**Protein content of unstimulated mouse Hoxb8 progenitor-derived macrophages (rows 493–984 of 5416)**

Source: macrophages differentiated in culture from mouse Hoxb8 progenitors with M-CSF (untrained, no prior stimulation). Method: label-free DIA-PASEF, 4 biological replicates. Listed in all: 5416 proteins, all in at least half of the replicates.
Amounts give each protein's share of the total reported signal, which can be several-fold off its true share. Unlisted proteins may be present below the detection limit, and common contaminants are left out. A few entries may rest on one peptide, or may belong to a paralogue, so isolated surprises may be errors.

Gene	Protein name	Share (ppm)
Rab15	Ras-related protein Rab-15	380
Ahnak2		380
S100a13	Protein S100-A13	380
Myof	Myoferlin	380
Cops5	COP9 signalosome complex subunit 5	370
Matr3	Matrin-3	370
Ptma	Prothymosin alpha	370
Samhd1	Deoxynucleoside triphosphate triphosphohydrolase SAMHD1	370
Fcer1g	High affinity immunoglobulin epsilon receptor subunit gamma	370
Arhgap25	Rho GTPase-activating protein 25	370
Lima1	LIM domain and actin-binding protein 1	370
Txn2	Thioredoxin, mitochondrial	370
Chchd3	MICOS complex subunit Mic19	370
Pak2	Serine/threonine-protein kinase PAK 2	370
Hexa	Beta-hexosaminidase subunit alpha	370
Stx7	Syntaxin-7	360
Lpxn	Leupaxin	360
Clic4	Chloride intracellular channel protein 4	360
Psmc6	26S proteasome regulatory subunit 10B	360
Rnpep	Aminopeptidase B	360
Pnp	Purine nucleoside phosphorylase	360
Gng2	Guanine nucleotide-binding protein G(I)/G(S)/G(O) subunit gamma-2	360
Atp5mg	ATP synthase F(0) complex subunit g, mitochondrial	360
Atl3	Atlastin-3	360
Snd1	Staphylococcal nuclease domain-containing protein 1	360
Srsf3	Serine/arginine-rich splicing factor 3	360
Ssb	Lupus La protein homolog	360
Cd84	SLAM family member 5	360
Cisd2	CDGSH iron-sulfur domain-containing protein 2	360
Dpp7	Dipeptidyl peptidase 2	350
Txndc12	Thioredoxin domain-containing protein 12	350
Tubb4b	Tubulin beta-4B chain	350
Slc25a4	ADP/ATP translocase 1	350
Vcl	Vinculin	350
Tpm3	Tropomyosin alpha-3 chain	350
Mydgf	Myeloid-derived growth factor	350
Gmds	GDP-mannose 4,6 dehydratase	350
Cd14	Monocyte differentiation antigen CD14	350
Ddx39b	Spliceosome RNA helicase Ddx39b	350
Nasp	Nuclear autoantigenic sperm protein	350
Eif2s2	Eukaryotic translation initiation factor 2 subunit 2	350
Reep5	Receptor expression-enhancing protein 5	350
Znf583	Zinc finger protein 583	350
Pls3	Plastin-3	350
Hspa4	Heat shock 70 kDa protein 4	340
Rpl39	Large ribosomal subunit protein eL39	340
Sdcbp	Syntenin-1	340
Cct7	T-complex protein 1 subunit eta	340
Myo1f	Unconventional myosin-If	340
Gm2a	Ganglioside GM2 activator	340
Ssr1	Translocon-associated protein subunit alpha	340
Adgre1	Adhesion G protein-coupled receptor E1	340
Cd44	CD44 antigen	340
Niban2	Protein Niban 2	340
Hsd17b4	Peroxisomal multifunctional enzyme type 2	340
Txnl1	Thioredoxin-like protein 1	340
Hnrnpdl	Heterogeneous nuclear ribonucleoprotein D-like	340
Myo1g	Unconventional myosin-Ig	340
Cisd1	CDGSH iron-sulfur domain-containing protein 1	340
Cox7a2	Cytochrome c oxidase subunit 7A2, mitochondrial	340
Erh	Enhancer of rudimentary homolog	340
Hyou1	Hypoxia up-regulated protein 1	340
Psma2	Proteasome subunit alpha type-2	340
Rab8a	Ras-related protein Rab-8A	330
Gsto1	Glutathione S-transferase omega-1	330
Evi2b	Protein EVI2B	330
Itgb1	Integrin beta-1	330
Ugp2	UTP--glucose-1-phosphate uridylyltransferase	330
Slc3a2	Amino acid transporter heavy chain SLC3A2	330
Myo1c	Unconventional myosin-Ic	330
Psmc5	26S proteasome regulatory subunit 8	330
Kif15	Kinesin-like protein KIF15	330
Immt	MICOS complex subunit Mic60	330
Dpp3	Dipeptidyl peptidase 3	330
Fbxw10	F-box/WD repeat-containing protein 10	330
Acaa2	3-ketoacyl-CoA thiolase, mitochondrial	330
Ewsr1	RNA-binding protein EWS	330
Gltp	Glycolipid transfer protein	320
Mpeg1	Macrophage-expressed gene 1 protein	320
Slc9a3r1		320
Septin7	Septin-7	320
Rpl36	Large ribosomal subunit protein eL36	320
Fus	RNA-binding protein FUS	320
Qdpr	Dihydropteridine reductase	320
Gnpda1	Glucosamine-6-phosphate deaminase 1	320
Ola1	Obg-like ATPase 1	320
Abracl	Costars family protein ABRACL	320
Dync1h1	Cytoplasmic dynein 1 heavy chain 1	320
Decr1	2,4-dienoyl-CoA reductase [(3E)-enoyl-CoA-producing], mitochondrial	320
Dhx9	ATP-dependent RNA helicase A	320
Ndufa8	NADH dehydrogenase [ubiquinone] 1 alpha subcomplex subunit 8	320
Psmc3	26S proteasome regulatory subunit 6A	320
Capn2	Calpain-2 catalytic subunit	310
Hk1	Hexokinase-1	310
Eif4h	Eukaryotic translation initiation factor 4H	310
Gla	Alpha-galactosidase A	310
Shmt2	Serine hydroxymethyltransferase, mitochondrial	310
H2ac21	Histone H2A type 2-B	310
Rps10	Small ribosomal subunit protein eS10	310
Sqor	Sulfide:quinone oxidoreductase, mitochondrial	310
Slc25a3	Solute carrier family 25 member 3	310
Glod4	Glyoxalase domain-containing protein 4	310
Psma3	Proteasome subunit alpha type-3	310
Psmb1	Proteasome subunit beta type-1	310
Plekho2	Pleckstrin homology domain-containing family O member 2	310
Mybbp1a	Myb-binding protein 1A	310
Set	Protein SET	310
Gls	Glutaminase kidney isoform, mitochondrial	310
Epb41l1	Band 4.1-like protein 1	300
Rpl22l1	Ribosomal protein eL22-like 1	300
Sucla2	Succinate--CoA ligase [ADP-forming] subunit beta, mitochondrial	300
Hnrnpr		300
Pip4k2a	Phosphatidylinositol 5-phosphate 4-kinase type-2 alpha	300
Rab18	Ras-related protein Rab-18	300
Psmc1	26S proteasome regulatory subunit 4	300
Nap1l4	Nucleosome assembly protein 1-like 4	300
Srsf1	Serine/arginine-rich splicing factor 1	300
Rac1	Ras-related C3 botulinum toxin substrate 1	300
Msr1	Macrophage scavenger receptor types I and II	300
Emb	Embigin	300
Naxe	NAD(P)H-hydrate epimerase	300
Gatd3a		300
Csrp1	Cysteine and glycine-rich protein 1	300
Plgrkt	Plasminogen receptor (KT)	300
Rnps1	RNA-binding protein with serine-rich domain 1	300
Fkbp15	FK506-binding protein 15	300
Uqcrb	Cytochrome b-c1 complex subunit 7	300
Vapa	Vesicle-associated membrane protein-associated protein A	300
Swap70	Switch-associated protein 70	300
Myo1e	Unconventional myosin-Ie	300
Usp14	Ubiquitin carboxyl-terminal hydrolase 14	290
Gpx1	Glutathione peroxidase 1	290
Isoc2a	Isochorismatase domain-containing protein 2A	290
Oat	Ornithine aminotransferase, mitochondrial	290
Snx6	Sorting nexin-6	290
Tmed5	Transmembrane emp24 domain-containing protein 5	290
Eif4e	Eukaryotic translation initiation factor 4E	290
Nsf	Vesicle-fusing ATPase	290
Pld4	5'-3' exonuclease PLD4	290
Ehd1	EH domain-containing protein 1	290
Dlst	Dihydrolipoyllysine-residue succinyltransferase component of 2-oxoglutarate dehydrogenase complex, mitochondrial	290
Ptbp2	Polypyrimidine tract-binding protein 2	290
Pa2g4	Proliferation-associated protein 2G4	290
Hibadh	3-hydroxyisobutyrate dehydrogenase, mitochondrial	290
Atp2b1	Plasma membrane calcium-transporting ATPase 1	290
Ahcy	Adenosylhomocysteinase	290
Chmp4b	Charged multivesicular body protein 4b	290
Ruvbl1	RuvB-like 1	290
Cpne3	Copine-3	290
Snrpc	U1 small nuclear ribonucleoprotein C	290
Apbb1ip	Amyloid beta A4 precursor protein-binding family B member 1-interacting protein	290
Tor1aip1	Torsin-1A-interacting protein 1	290
Pgls	6-phosphogluconolactonase	290
Naga	Alpha-N-acetylgalactosaminidase	290
Otub1	Ubiquitin thioesterase OTUB1	280
Top1	DNA topoisomerase 1	280
Napg	Gamma-soluble NSF attachment protein	280
Colec12	Collectin-12	280
Ncf2	Neutrophil cytosol factor 2	280
Atp2a2	Sarcoplasmic/endoplasmic reticulum calcium ATPase 2	280
Acot13	Acyl-coenzyme A thioesterase 13	280
Atp5f1d	ATP synthase F(1) complex subunit delta, mitochondrial	280
Rbm14	RNA-binding protein 14	280
Hsd17b10	3-hydroxyacyl-CoA dehydrogenase type-2	280
Siglec1	Sialoadhesin	280
Acly	ATP-citrate synthase	280
Evl	Ena/VASP-like protein	280
Hmga1	High mobility group protein HMG-I/HMG-Y	280
Tm9sf2	Transmembrane 9 superfamily member 2	280
Trpv2	Transient receptor potential cation channel subfamily V member 2	280
Acbd5	Acyl-CoA-binding domain-containing protein 5	280
Pitpna	Phosphatidylinositol transfer protein alpha isoform	280
Pla2g4a	Cytosolic phospholipase A2	280
Snrpd2	Small nuclear ribonucleoprotein Sm D2	280
Psmd9	26S proteasome non-ATPase regulatory subunit 9	280
Dynll2	Dynein light chain 2, cytoplasmic	280
Ndufv1	NADH dehydrogenase [ubiquinone] flavoprotein 1, mitochondrial	280
Cope	Coatomer subunit epsilon	280
Cd47	Leukocyte surface antigen CD47	270
Cd9	CD9 antigen	270
Hdgf	Hepatoma-derived growth factor	270
Steap3	Metalloreductase STEAP3	270
Crip1	Cysteine-rich protein 1	270
Dync1i2	Cytoplasmic dynein 1 intermediate chain 2	270
Pfkp	ATP-dependent 6-phosphofructokinase, platelet type	270
Ube2i	SUMO-conjugating enzyme UBC9	270
Caprin1	Caprin-1	270
Cnbp	CCHC-type zinc finger nucleic acid binding protein	270
Eif3i	Eukaryotic translation initiation factor 3 subunit I	270
Pepd	Xaa-Pro dipeptidase	270
Snx3	Sorting nexin-3	270
Acads	Short-chain specific acyl-CoA dehydrogenase, mitochondrial	270
Atic	Bifunctional purine biosynthesis protein ATIC	270
Camk2d	Calcium/calmodulin-dependent protein kinase type II subunit delta	270
Ptbp3	Polypyrimidine tract-binding protein 3	270
Exosc3	Exosome complex component RRP40	270
Cep290	Centrosomal protein of 290 kDa	260
B2m	Beta-2-microglobulin	260
Idh3a	Isocitrate dehydrogenase [NAD] subunit alpha, mitochondrial	260
Ahsa1	Activator of 90 kDa heat shock protein ATPase homolog 1	260
Pdcd5	Programmed cell death protein 5	260
Tubb3	Tubulin beta-3 chain	260
Aifm1	Apoptosis-inducing factor 1, mitochondrial	260
Tubb6	Tubulin beta-6 chain	260
Uba1	Ubiquitin-like modifier-activating enzyme 1	260
Uvrag	UV radiation resistance-associated protein	260
Mgst1	Microsomal glutathione S-transferase 1	260
Lsm2	U6 snRNA-associated Sm-like protein LSm2	260
Sugt1	Protein SGT1 homolog	260
4931406C07Rik		260
Rab21	Ras-related protein Rab-21	260
Ndufs5	NADH dehydrogenase [ubiquinone] iron-sulfur protein 5	260
Rragc	Ras-related GTP-binding protein C	260
Mapk1	Mitogen-activated protein kinase 1	260
Prpf19	Pre-mRNA-processing factor 19	260
Myo5a	Unconventional myosin-Va	260
Trim28	Transcription intermediary factor 1-beta	260
Gsr	Glutathione reductase, mitochondrial	260
Mtdh	Protein LYRIC	260
C2cd6	Cation channel sperm-associated targeting subunit tau	260
Mrpl12	Large ribosomal subunit protein bL12m	260
Glrx3	Glutaredoxin-3	260
Syk	Tyrosine-protein kinase SYK	250
Ist1	IST1 homolog	250
Dhfr	Dihydrofolate reductase	250
Ogdh	2-oxoglutarate dehydrogenase complex component E1	250
Snx1	Sorting nexin-1	250
Twf2	Twinfilin-2	250
Lpl	Lipoprotein lipase	250
Cfp	Properdin	250
Psmd7	26S proteasome non-ATPase regulatory subunit 7	250
Abhd12	Lysophosphatidylserine lipase ABHD12	250
Tfrc	Transferrin receptor protein 1	250
Rnf13	E3 ubiquitin-protein ligase RNF13	250
Hnrnpul1	Heterogeneous nuclear ribonucleoprotein U-like protein 1	250
Hip1	Huntingtin-interacting protein 1	250
Khsrp	Far upstream element-binding protein 2	250
Acp2	Lysosomal acid phosphatase	250
Timm13	Mitochondrial import inner membrane translocase subunit Tim13	250
Srsf2	Serine/arginine-rich splicing factor 2	250
Ap2b1	AP-2 complex subunit beta	250
Son	Protein SON	250
Bclaf1	Bcl-2-associated transcription factor 1	250
Ddx21	Nucleolar RNA helicase 2	250
Nup62	Nuclear pore glycoprotein p62	250
Fasn	Fatty acid synthase	250
Ndufs1	NADH-ubiquinone oxidoreductase 75 kDa subunit, mitochondrial	250
Pdlim5	PDZ and LIM domain protein 5	250
Parp1	Poly [ADP-ribose] polymerase 1	250
Sirpa	Tyrosine-protein phosphatase non-receptor type substrate 1	250
Gnaq	Guanine nucleotide-binding protein G(q) subunit alpha	250
Cdc37	Hsp90 co-chaperone Cdc37	250
Cox17	Cytochrome c oxidase copper chaperone	240
Cyrib	CYFIP-related Rac1 interactor B	240
Wars1	Tryptophan--tRNA ligase, cytoplasmic	240
Stoml2	Stomatin-like protein 2, mitochondrial	240
Rdx	Radixin	240
Marcks	Myristoylated alanine-rich C-kinase substrate	240
Dynlrb1	Dynein light chain roadblock-type 1	240
Map4	Microtubule-associated protein 4	240
Psmc2	26S proteasome regulatory subunit 7	240
Eif3a	Eukaryotic translation initiation factor 3 subunit A	240
Colgalt1	Procollagen galactosyltransferase 1	240
Ctsh	Pro-cathepsin H	240
Erp44	Endoplasmic reticulum resident protein 44	240
Ncf4	Neutrophil cytosol factor 4	240
Psmd6	26S proteasome non-ATPase regulatory subunit 6	240
Sub1	Activated RNA polymerase II transcriptional coactivator p15	240
Psmc4	26S proteasome regulatory subunit 6B	240
Cst3	Cystatin-C	240
Eif6	Eukaryotic translation initiation factor 6	240
Snap29	Synaptosomal-associated protein 29	240
Grpel1	GrpE protein homolog 1, mitochondrial	240
Casp1	Caspase-1	240
Specc1	Cytospin-B	230
Prkcd	Protein kinase C delta type	230
Farsb	Phenylalanine--tRNA ligase beta subunit	230
Eml5	Echinoderm microtubule-associated protein-like 5	230
Pdha1	Pyruvate dehydrogenase E1 component subunit alpha, somatic form, mitochondrial	230
Unc80	Protein unc-80 homolog	230
Vps4b	Vacuolar protein sorting-associated protein 4B	230
Wdr88		230
Thrap3	Thyroid hormone receptor-associated protein 3	230
Acot9	Acyl-coenzyme A thioesterase 9, mitochondrial	230
Galns	N-acetylgalactosamine-6-sulfatase	230
Smarca5	SWI/SNF-related matrix-associated actin-dependent regulator of chromatin subfamily A member 5	230
Eea1	Early endosome antigen 1	230
Coro7	Coronin-7	230
Psmd4	26S proteasome non-ATPase regulatory subunit 4	230
Acox3	Peroxisomal acyl-coenzyme A oxidase 3	230
Ak2	Adenylate kinase 2, mitochondrial	230
Nop58	Nucleolar protein 58	230
Sh3glb1	Endophilin-B1	230
Alyref	THO complex subunit 4	230
Chmp1b1	Charged multivesicular body protein 1B1	230
Arhgef12	Rho guanine nucleotide exchange factor 12	230
C5ar1	C5a anaphylatoxin chemotactic receptor 1	230
Atp1b3	Sodium/potassium-transporting ATPase subunit beta-3	230
Nampt	Nicotinamide phosphoribosyltransferase	230
Sqstm1	Sequestosome-1	230
Uso1	General vesicular transport factor p115	230
Naa50	N-alpha-acetyltransferase 50	230
Twf1	Twinfilin-1	230
Eloc	Elongin-C	230
Acadsb	Short/branched chain specific acyl-CoA dehydrogenase, mitochondrial	220
Lysmd3	LysM and putative peptidoglycan-binding domain-containing protein 3	220
M6pr	Cation-dependent mannose-6-phosphate receptor	220
Gnai2	Guanine nucleotide-binding protein G(i) subunit alpha-2	220
Aldh3b1	Aldehyde dehydrogenase family 3 member B1	220
S100a9	Protein S100-A9	220
Dock2	Dedicator of cytokinesis protein 2	220
Rtn3	Reticulon-3	220
Fkbp8	Peptidyl-prolyl cis-trans isomerase FKBP8	220
Was	Actin nucleation-promoting factor WAS	220
Ddx17	Probable ATP-dependent RNA helicase DDX17	220
Lamtor2	Ragulator complex protein LAMTOR2	220
Hdlbp	Vigilin	220
Vamp8	Vesicle-associated membrane protein 8	220
Pcp4l1	Purkinje cell protein 4-like protein 1	220
Fkbp2	Peptidyl-prolyl cis-trans isomerase FKBP2	220
Zyx	Zyxin	220
Pon2	Serum paraoxonase/arylesterase 2	220
Sec61g	Protein transport protein Sec61 subunit gamma	220
Ndufs6	NADH dehydrogenase [ubiquinone] iron-sulfur protein 6, mitochondrial	220
Naglu		220
Atp6v0d2	V-type proton ATPase subunit d 2	220
Msra	Mitochondrial peptide methionine sulfoxide reductase	220
Copa	Coatomer subunit alpha	220
Nckap1l	Nck-associated protein 1-like	220
Rps15	Small ribosomal subunit protein uS19	220
Ppp1ca	Serine/threonine-protein phosphatase PP1-alpha catalytic subunit	220
Emd	Emerin	210
Srprb	Signal recognition particle receptor subunit beta	210
Tm9sf3	Transmembrane 9 superfamily member 3	210
Ldlrap1	Low density lipoprotein receptor adapter protein 1	210
Ivd	Isovaleryl-CoA dehydrogenase, mitochondrial	210
Scamp1	Secretory carrier-associated membrane protein 1	210
Cd48	CD48 antigen	210
Rpn2	Dolichyl-diphosphooligosaccharide--protein glycosyltransferase subunit 2	210
Sirt7	NAD-dependent protein deacetylase sirtuin-7	210
Psmb3	Proteasome subunit beta type-3	210
Ube2n	Ubiquitin-conjugating enzyme E2 N	210
Atm	Serine-protein kinase ATM	210
Uqcrc1	Cytochrome b-c1 complex subunit 1, mitochondrial	210
Cryl1	Lambda-crystallin homolog	210
Hsd17b11	Estradiol 17-beta-dehydrogenase 11	210
Gda	Guanine deaminase	210
Eif3d	Eukaryotic translation initiation factor 3 subunit D	210
Rsl1d1	Ribosomal L1 domain-containing protein 1	210
Txndc5	Thioredoxin domain-containing protein 5	210
Ptk2b	Protein-tyrosine kinase 2-beta	210
Sri	Sorcin	210
Adk	Adenosine kinase	210
Eprs1	Bifunctional glutamate/proline--tRNA ligase	210
Igf2bp3	Insulin-like growth factor 2 mRNA-binding protein 3	210
Erlin2	Erlin-2	210
Skap2	Src kinase-associated phosphoprotein 2	210
Ddx1	ATP-dependent RNA helicase DDX1	210
Pmm2	Phosphomannomutase 2	210
Ptrh2	Peptidyl-tRNA hydrolase 2, mitochondrial	210
Ndufs4	NADH dehydrogenase [ubiquinone] iron-sulfur protein 4, mitochondrial	210
Copb2	Coatomer subunit beta'	200
Uggt1	UDP-glucose:glycoprotein glucosyltransferase 1	200
Tomm34	Mitochondrial import receptor subunit TOM34	200
Atp5f1e	ATP synthase F(1) complex subunit epsilon, mitochondrial	200
Acsl4	Long-chain-fatty-acid--CoA ligase 4	200
Sf3a3	Splicing factor 3A subunit 3	200
Brox	BRO1 domain-containing protein BROX	200
Srsf7	Serine/arginine-rich splicing factor 7	200
Slc25a13	Electrogenic aspartate/glutamate antiporter SLC25A13, mitochondrial	200
Gbp9		200
Ap1b1	AP-1 complex subunit beta-1	200
Niban1	Protein Niban 1	200
Xdh	Xanthine dehydrogenase/oxidase	200
Reep3	Receptor expression-enhancing protein 3	200
Nudc	Nuclear migration protein nudC	200
Asl	Argininosuccinate lyase	200
Lrpprc	Leucine-rich PPR motif-containing protein, mitochondrial	200
Glg1	Golgi apparatus protein 1	200
Fnbp1	Formin-binding protein 1	200
Scfd1	Sec1 family domain-containing protein 1	200
Psmd11	26S proteasome non-ATPase regulatory subunit 11	200
Itpa	Inosine triphosphate pyrophosphatase	200
Skp1	S-phase kinase-associated protein 1	200
Akr1b8	Aldose reductase-related protein 2	200
Gcn1	Stalled ribosome sensor GCN1	200
Mrps36		200
Jpt1	Jupiter microtubule associated homolog 1	200
Eif3e	Eukaryotic translation initiation factor 3 subunit E	200
Arhgap17	Rho GTPase-activating protein 17	200
Ipo5	Importin-5	200
Lrrfip1	Leucine-rich repeat flightless-interacting protein 1	200
Numa1	Nuclear mitotic apparatus protein 1	200
Mta2	Metastasis-associated protein MTA2	200
Ap2s1	AP-2 complex subunit sigma	200
Ube2m	NEDD8-conjugating enzyme Ubc12	190
Rcn2	Reticulocalbin-2	190
Rad23b	UV excision repair protein RAD23 homolog B	190
Suclg2	Succinate--CoA ligase [GDP-forming] subunit beta, mitochondrial	190
Ndufv2	NADH dehydrogenase [ubiquinone] flavoprotein 2, mitochondrial	190
Copb1	Coatomer subunit beta	190
Snrpa1	U2 small nuclear ribonucleoprotein A'	190
Casp8	Caspase-8	190
Nmt1	Glycylpeptide N-tetradecanoyltransferase 1	190
Aldh3a2	Aldehyde dehydrogenase family 3 member A2	190
Trmt112	Multifunctional methyltransferase subunit TRM112-like protein	190
Eif3c	Eukaryotic translation initiation factor 3 subunit C	190
Rps28	Small ribosomal subunit protein eS28	190
Etf1	Eukaryotic peptide chain release factor subunit 1	190
Prdx6	Peroxiredoxin-6	190
Slc25a24	Mitochondrial adenyl nucleotide antiporter SLC25A24	190
Abi1	Abl interactor 1	190
Tmx1	Thioredoxin-related transmembrane protein 1	190
Mvd	Diphosphomevalonate decarboxylase	190
Ddost	Dolichyl-diphosphooligosaccharide--protein glycosyltransferase 48 kDa subunit	190
Eci1	Enoyl-CoA delta isomerase 1, mitochondrial	190
Sf3a2	Splicing factor 3A subunit 2	190
Hmgcs1	Hydroxymethylglutaryl-CoA synthase, cytoplasmic	190
Map3k19	Mitogen-activated protein kinase kinase kinase 19	190
G3bp1	Ras GTPase-activating protein-binding protein 1	190
Phf5a	PHD finger-like domain-containing protein 5A	190
Snx9	Sorting nexin-9	190
Letm1	Mitochondrial proton/calcium exchanger protein	190
Trap1	Heat shock protein 75 kDa, mitochondrial	190
Psmb8	Proteasome subunit beta type-8	190
Fkbp3	Peptidyl-prolyl cis-trans isomerase FKBP3	190
Ndufa10	NADH dehydrogenase [ubiquinone] 1 alpha subcomplex subunit 10, mitochondrial	190
Mcfd2	Multiple coagulation factor deficiency protein 2 homolog	190
Mapk3	Mitogen-activated protein kinase 3	190
Gcsh	Glycine cleavage system H protein, mitochondrial	190
Lnpep	Leucyl-cystinyl aminopeptidase	190
Cbx3	Chromobox protein homolog 3	190
Psme2	Proteasome activator complex subunit 2	190
Luc7l2	Putative RNA-binding protein Luc7-like 2	190
Glo1	Lactoylglutathione lyase	180
Gmfb	Glia maturation factor beta	180
Rpl13a	Large ribosomal subunit protein uL13	180
H1-2	Histone H1.2	180
Ykt6	Synaptobrevin homolog YKT6	180
Rock1	Rho-associated protein kinase 1	180
Sf3b2	Splicing factor 3B subunit 2	180
Cpsf6	Cleavage and polyadenylation specificity factor subunit 6	180
Diaph1	Protein diaphanous homolog 1	180
Prpf6	Pre-mRNA-processing factor 6	180
Arcn1	Coatomer subunit delta	180
Lxn	Latexin	180
Rps27a	Ubiquitin-ribosomal protein eS31 fusion protein	180
Ppt1	Palmitoyl-protein thioesterase 1	180
Srrm2	Serine/arginine repetitive matrix protein 2	180
Ruvbl2	RuvB-like 2	180
Pygl	Glycogen phosphorylase, liver form	180
U2surp	U2 snRNP-associated SURP motif-containing protein	180
Ak3	GTP:AMP phosphotransferase AK3, mitochondrial	180
Arhgef7	Rho guanine nucleotide exchange factor 7	180
Acin1	Apoptotic chromatin condensation inducer in the nucleus	180
Srrm1	Serine/arginine repetitive matrix protein 1	180
Ppp2ca	Serine/threonine-protein phosphatase 2A catalytic subunit alpha isoform	180
Adss2	Adenylosuccinate synthetase isozyme 2	180
Elob	Elongin-B	180
Dhrs1	Dehydrogenase/reductase SDR family member 1	180
Pccb	Propionyl-CoA carboxylase beta chain, mitochondrial	180
Slc25a1	Tricarboxylate transport protein, mitochondrial	180
Tnni3k	Serine/threonine-protein kinase TNNI3K	180
Flot2	Flotillin-2	180
Sf3a1	Splicing factor 3A subunit 1	180
Ccl6	C-C motif chemokine 6	180
Hnrnph2	Heterogeneous nuclear ribonucleoprotein H2	180
Shtn1	Shootin-1	180
Zmpste24	CAAX prenyl protease 1 homolog	180
Copz1	Coatomer subunit zeta-1	180
Rtcb	RNA-splicing ligase RtcB homolog	180
Ube2k	Ubiquitin-conjugating enzyme E2 K	180
Aars1	Alanine--tRNA ligase, cytoplasmic	180
Plpbp	Pyridoxal phosphate homeostasis protein	180
Elmo1	Engulfment and cell motility protein 1	180
Nt5c	5'(3')-deoxyribonucleotidase, cytosolic type	180
Arl6ip5	PRA1 family protein 3	180
AW551984	von Willebrand factor A domain-containing protein 5A	170
Smu1	WD40 repeat-containing protein SMU1	170
Arrb1	Beta-arrestin-1	170
Tlr13	Toll-like receptor 13	170
Epb41l2	Band 4.1-like protein 2	170
Strap	Serine-threonine kinase receptor-associated protein	170
Bin2	Bridging integrator 2	170
Pfdn2	Prefoldin subunit 2	170
Ppa1	Inorganic pyrophosphatase	170
Ttn	Titin	170
Vac14	Protein VAC14 homolog	170
Gm3839		170
Pycard	Apoptosis-associated speck-like protein containing a CARD	170
Rheb	GTP-binding protein Rheb	170
Sptan1	Spectrin alpha chain, non-erythrocytic 1	170